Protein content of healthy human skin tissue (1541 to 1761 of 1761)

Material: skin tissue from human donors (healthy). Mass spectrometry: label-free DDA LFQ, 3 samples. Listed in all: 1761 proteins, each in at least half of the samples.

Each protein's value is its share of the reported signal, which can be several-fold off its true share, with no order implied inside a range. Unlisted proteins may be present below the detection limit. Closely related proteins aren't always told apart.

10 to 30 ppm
• Beta-centractin (ACTR1B)
• Acylglycerol kinase, mitochondrial (AGK)
• Glycogen debranching enzyme (AGL)
• 1-acyl-sn-glycerol-3-phosphate acyltransferase alpha (AGPAT1)
• AP-3 complex subunit mu-1 (AP3M1/AP3M2)
• Argininosuccinate synthase (ASS1)
• ATP synthase subunit epsilon-like protein, mitochondrial (ATP5F1EP2/ATP5F1E)
• Ataxin-3 (ATXN3)
• BPTF-associated chromatin complex component 1 (BACC1)
• Complement C4-A (C4A)
• Complement component C8 alpha chain (C8A)
• Caspase recruitment domain-containing protein 18 (CARD18)
• Protein CDV3 homolog (CDV3)
• Chromatin target of PRMT1 protein (CHTOP)
• Clathrin interactor 1 (CLINT1)
• CAP-Gly domain-containing linker protein 1 (CLIP1)
• COP9 signalosome complex subunit 5 (COPS5)
• COP9 signalosome complex subunit 6 (COPS6)
• Coatomer subunit zeta-1 (COPZ1)
• Probable serine carboxypeptidase CPVL (CPVL)
• Cellular retinoic acid-binding protein 1 (CRABP1)
• Cathepsin Z (CTSZ)
• m7GpppX diphosphatase (DCPS)
• Diacylglycerol kinase alpha (DGKA)
• Diablo IAP-binding mitochondrial protein (DIABLO)
• H/ACA ribonucleoprotein complex subunit DKC1 (DKC1)
• DnaJ homolog subfamily A member 2 (DNAJA2)
• DnaJ homolog subfamily B member 1 (DNAJB1/DNAJB4)
• DnaJ homolog subfamily C member 9 (DNAJC9)
• Dual specificity protein phosphatase 14 (DUSP14)
• Cytoplasmic dynein 1 light intermediate chain 1 (DYNC1LI1)
• Extracellular matrix protein 1 (ECM1)
• Eukaryotic translation initiation factor 3 subunit G (EIF3G)
• Ectonucleoside triphosphate diphosphohydrolase 1 (ENTPD1)
• Epidermal growth factor receptor kinase substrate 8-like protein 2 (EPS8L2)
• Eukaryotic peptide chain release factor subunit 1 (ETF1)
• Ena/VASP-like protein (EVL)
• Flap endonuclease 1 (FEN1)
• Peptidyl-prolyl cis-trans isomerase FKBP4 (FKBP4)
• Tissue alpha-L-fucosidase (FUCA1)
• Guanylate-binding protein 2 (GBP2)
• Glutamate--cysteine ligase regulatory subunit (GCLM)
• ATPase GET3 (GET3)
• Glutamine synthetase (GLUL)
• Glia maturation factor beta (GMFB)
• GMP synthase [glutamine-hydrolyzing] (GMPS)
• Guanine nucleotide-binding protein subunit alpha-11 (GNA11/GNA14)
• Guanine nucleotide-binding protein subunit beta-4 (GNB4)
• Growth factor receptor-bound protein 2 (GRB2)
• Hematopoietic lineage cell-specific protein (HCLS1)
• HLA class II histocompatibility antigen, DP alpha 1 chain (HLA-DPA1)
• Estradiol 17-beta-dehydrogenase 11 (HSD17B11)
• Heat shock 70 kDa protein 12A (HSPA12A)
• Immunoglobulin heavy variable 5-51 (IGHV5-51)
• Interleukin-18 (IL18)
• Importin-9 (IPO9)
• Integrin beta-2 (ITGB2)
• Jupiter microtubule associated homolog 2 (JPT2)
• KN motif and ankyrin repeat domain-containing protein 2 (KANK2)
• Lysosome-associated membrane glycoprotein 2 (LAMP2)
• Neutrophil gelatinase-associated lipocalin (LCN2)
• Leucine-rich repeat-containing protein 17 (LRRC17)
• U6 snRNA-associated Sm-like protein LSm4 (LSM4)
• Luc7-like protein 3 (LUC7L3)
• Mesencephalic astrocyte-derived neurotrophic factor (MANF)
• Microtubule-associated protein 1B (MAP1B/MAP1A)
• Dual specificity mitogen-activated protein kinase kinase 1 (MAP2K1)
• Mitogen-activated protein kinase 13 (MAPK13/MAPK12)
• Methionine--tRNA ligase, cytoplasmic (MARS1)
• Mitochondrial antiviral-signaling protein (MAVS)
• Malignant T-cell-amplified sequence 1 (MCTS1)
• LRP chaperone MESD (MESD)
• Glutathione S-transferase 3, mitochondrial (MGST3)
• 3-mercaptopyruvate sulfurtransferase (MPST)
• mRNA turnover protein 4 homolog (MRTO4)
• Myb-binding protein 1A (MYBBP1A)
• Unconventional myosin-XVIIIa (MYO18A)
• Nuclear autoantigenic sperm protein (NASP)
• NAD(P)H-hydrate epimerase (NAXE)
• Serine/threonine-protein kinase Nek9 (NEK9)
• H/ACA ribonucleoprotein complex subunit 2 (NHP2)
• Glycylpeptide N-tetradecanoyltransferase 1 (NMT1/NMT2)
• Nicotinamide N-methyltransferase (NNMT)
• 5'-nucleotidase (NT5E)
• Nuclear pore complex protein Nup155 (NUP155)
• Protein PBDC1 (PBDC1)
• 28 kDa heat- and acid-stable phosphoprotein (PDAP1)
• Phosphatidylinositol 5-phosphate 4-kinase type-2 alpha (PIP4K2A/PIP4K2B)
• Presequence protease, mitochondrial (PITRM1)
• Phospholipase A-2-activating protein (PLAA)
• Phospholipid phosphatase 3 (PLPP3)
• Phosphopantothenate--cysteine ligase (PPCS)
• Serine/threonine-protein phosphatase PP1-gamma catalytic subunit (PPP1CC)
• Serine/threonine-protein phosphatase 5 (PPP5C)
• Pre-mRNA-processing factor 6 (PRPF6)
• Polypyrimidine tract-binding protein 3 (PTBP3)
• Prostacyclin synthase (PTGIS)
• Prostaglandin G/H synthase 1 (PTGS1)
• Partner of Y14 and mago (PYM1)
• Rap1 GTPase-GDP dissociation stimulator 1 (RAP1GDS1)
• Ras-related protein Rap-2b (RAP2B/RAP2A)
• RNA-binding protein 3 (RBM3)
• Reticulocalbin-1 (RCN1)
• Reticulocalbin-3 (RCN3)
• E3 ubiquitin-protein ligase RNF213 (RNF213)
• Large ribosomal subunit protein eL42 (RPL36A)
• Regulation of nuclear pre-mRNA domain-containing protein 1B (RPRD1B)
• Protein S100-A1 (S100A1)
• Ribosome maturation protein SBDS (SBDS)
• Secretory carrier-associated membrane protein 2 (SCAMP2)
• Secernin-2 (SCRN2)
• Translocation protein SEC63 homolog (SEC63)
• Plasminogen activator inhibitor 2 (SERPINB2)
• Serpin B4 (SERPINB4)
• Splicing factor 3B subunit 5 (SF3B5)
• Electrogenic aspartate/glutamate antiporter SLC25A13, mitochondrial (SLC25A13)
• SWI/SNF-related matrix-associated actin-dependent regulator of chromatin subfamily A member 2 (SMARCA2)
• SNARE-associated protein Snapin (SNAPIN)
• Small nuclear ribonucleoprotein F (SNRPF)
• Spondin-1 (SPON1)
• Serine/arginine-rich splicing factor 3 (SRSF3)
• Stathmin (STMN1)
• Dolichyl-diphosphooligosaccharide--protein glycosyltransferase subunit STT3B (STT3B)
• Sulfotransferase 2B1 (SULT2B1)
• Nesprin-1 (SYNE1)
• Transcription elongation regulator 1 (TCERG1)
• Transferrin receptor protein 1 (TFRC)
• Protein-glutamine gamma-glutamyltransferase K (TGM1)
• Thyroid hormone receptor-associated protein 3 (THRAP3)
• Transmembrane emp24 domain-containing protein 5 (TMED5)
• Thioredoxin-related transmembrane protein 1 (TMX1)
• Target of Myb1 membrane trafficking protein (TOM1)
• Mitochondrial import receptor subunit TOM40 homolog (TOMM40)
• Thiosulfate:glutathione sulfurtransferase (TSTD1)
• Tubulin beta-4A chain (TUBB4A)
• Nucleolar transcription factor 1 (UBTF)
• UBX domain-containing protein 1 (UBXN1)
• Regulator of nonsense transcripts 1 (UPF1)
• Cytochrome b-c1 complex subunit 8 (UQCRQ)
• Ubiquitin carboxyl-terminal hydrolase 10 (USP10)
• Vasodilator-stimulated phosphoprotein (VASP)
• Zinc finger CCCH-type antiviral protein 1 (ZC3HAV1)

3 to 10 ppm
• Adhesion G protein-coupled receptor E5 (ADGRE5)
• Aldo-keto reductase family 1 member B10 (AKR1B10)
• Cytosolic 10-formyltetrahydrofolate dehydrogenase (ALDH1L1)
• Arachidonate 5-lipoxygenase-activating protein (ALOX5AP)
• Ubiquitin-like-conjugating enzyme ATG3 (ATG3)
• Atlastin-2 (ATL2)
• Apoptosis regulator BAX (BAX)
• Pre-mRNA-splicing factor SPF27 (BCAS2)
• Bcl-2-associated transcription factor 1 (BCLAF1)
• Coiled-coil domain-containing protein 6 (CCDC6)
• Monocyte differentiation antigen CD14 (CD14)
• Clustered mitochondria protein homolog (CLUH)
• DDRGK domain-containing protein 1 (DDRGK1)
• Dedicator of cytokinesis protein 8 (DOCK8)
• Proteasome adapter and scaffold protein ECM29 (ECPAS)
• Eukaryotic translation initiation factor 4 gamma 2 (EIF4G2)
• Engulfment and cell motility protein 1 (ELMO1/ELMO2)
• Exocyst complex component 2 (EXOC2)
• Oxaloacetate tautomerase FAHD1, mitochondrial (FAHD1)
• Mitochondrial fission 1 protein (FIS1)
• Peptidyl-prolyl cis-trans isomerase FKBP8 (FKBP8)
• Formin-like protein 1 (FMNL1/FMNL3/FMNL2)
• Cytokine-like nuclear factor N-PAC (GLYR1)
• COP9 signalosome complex subunit 1 (GPS1)
• Progranulin (GRN)
• HLA class II histocompatibility antigen, DQ alpha 1 chain (HLA-DQA1)
• Hydroxymethylglutaryl-CoA lyase, mitochondrial (HMGCL)
• Heterogeneous nuclear ribonucleoprotein L-like (HNRNPLL)
• HCLS1-binding protein 3 (HS1BP3)
• Intercellular adhesion molecule 1 (ICAM1)
• Importin-4 (IPO4)
• Integrin alpha-V (ITGAV)
• Immunoglobulin J chain (JCHAIN)
• Membrane-bound acylglycerophosphatidylinositol O-acyltransferase MBOAT7 (MBOAT7)
• DNA replication licensing factor MCM3 (MCM3)
• DNA replication licensing factor MCM5 (MCM5)
• Myeloperoxidase (MPO)
• Unconventional myosin-Ig (MYO1G)
• N-alpha-acetyltransferase 15, NatA auxiliary subunit (NAA15)
• 5'(3')-deoxyribonucleotidase, cytosolic type (NT5C)
• Oxidized purine nucleoside triphosphate hydrolase (NUDT1)
• Nucleoporin Nup43 (NUP43)
• Nuclear pore complex protein Nup85 (NUP85)
• 2'-5'-oligoadenylate synthase 3 (OAS3)
• OCIA domain-containing protein 1 (OCIAD1)
• Pterin-4-alpha-carbinolamine dehydratase (PCBD1)
• Propionyl-CoA carboxylase beta chain, mitochondrial (PCCB)
• Prefoldin subunit 6 (PFDN6)
• Glycerol-3-phosphate phosphatase (PGP)
• Pleckstrin homology domain-containing family O member 2 (PLEKHO2)
• Mitochondrial-processing peptidase subunit beta (PMPCB)
• Protein O-glucosyltransferase 3 (POGLUT3)
• Vitamin K-dependent protein S (PROS1)
• Peripherin (PRPH)
• Transcriptional activator protein Pur-alpha (PURA)
• Ras-related protein Rab-5A (RAB5A)
• RNA-binding protein 4 (RBM4/RBM4B)
• Regulator of G-protein signaling 10 (RGS10)
• Rho-related GTP-binding protein RhoC (RHOC)
• Antiviral innate immune response receptor RIG-I (RIGI)
• RNA-binding protein with serine-rich domain 1 (RNPS1)
• Ribose-5-phosphate isomerase (RPIA)
• Retinoid-inducible serine carboxypeptidase (SCPEP1)
• Signal peptidase complex catalytic subunit SEC11A (SEC11A)
• SEC23-interacting protein (SEC23IP)
• Sphingosine-1-phosphate lyase 1 (SGPL1)
• Protein SON (SON)
• Signal recognition particle subunit SRP54 (SRP54)
• FACT complex subunit SSRP1 (SSRP1)
• Signal transducer and activator of transcription 5B (STAT5B)
• Serine/threonine-protein kinase 4 (STK4)
• Sulfotransferase 1A4 (SULT1A4/SULT1A3)
• TATA-binding protein-associated factor 2N (TAF15)
• Mitochondrial import inner membrane translocase subunit Tim8 A (TIMM8A)
• Tumor necrosis factor alpha-induced protein 8 (TNFAIP8)
• Transformer-2 protein homolog beta (TRA2B)
• Ubiquitin-like modifier-activating enzyme 7 (UBA7)
• 5'-3' exoribonuclease 2 (XRN2)
• Zyxin (ZYX)